**hdeD (Protein HdeD), Escherichia coli**

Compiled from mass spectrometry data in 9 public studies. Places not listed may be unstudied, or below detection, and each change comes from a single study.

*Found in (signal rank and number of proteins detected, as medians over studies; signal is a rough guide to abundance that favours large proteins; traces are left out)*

* biofilm: rank 910 of 2400 (1 study)
* cultured cells: rank 1300 of 2300 (5 studies, 630 to 1700)
* cultured cells (Escherichia coli with Escherichia phage hildybeyeler): rank 1600 of 2400 (1 study)

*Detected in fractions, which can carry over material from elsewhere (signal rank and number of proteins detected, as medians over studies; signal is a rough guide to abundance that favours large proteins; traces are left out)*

* cultured cells, membrane vesicles, gradient fraction 2: rank 100 of 760 (1 study)
* cultured cells, membrane vesicles, gradient fraction 3: rank 160 of 1600 (1 study)
* cultured cells, membrane vesicles, gradient fraction 4: rank 230 of 2000 (1 study)
* cultured cells, membrane vesicles, gradient fraction 5: rank 330 of 2000 (1 study)

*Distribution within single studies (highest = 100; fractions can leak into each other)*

* fractions of cultured cells: membrane vesicles, gradient fraction 3 100, membrane vesicles, gradient fraction 2 87, membrane vesicles, gradient fraction 4 77, membrane vesicles, gradient fraction 5 51, down to membrane vesicles 12

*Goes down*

* Escherichia coli K-12 cells | editing-deficient IleRS vs wild-type IleRS, both with clpB deletion and no added amino acid | 2.2× (n=4)
* Escherichia coli K-12 cells | editing-deficient IleRS vs wild-type IleRS, both with clpB deletion and valine added | 12× (n=4)
* Escherichia coli K-12 cells | editing-deficient IleRS vs wild-type IleRS, both with clpB deletion and norvaline added | 11× (n=4)
* Escherichia coli K-12 cells | valine added vs no addition, editing-deficient IleRS with clpB deletion | 4.5× (n=4); this study has 3 more such comparisons
* Escherichia coli BW25113 cells grown anaerobically in LB with nitrate | tusA deletion vs wild type | 1.9× (n=3)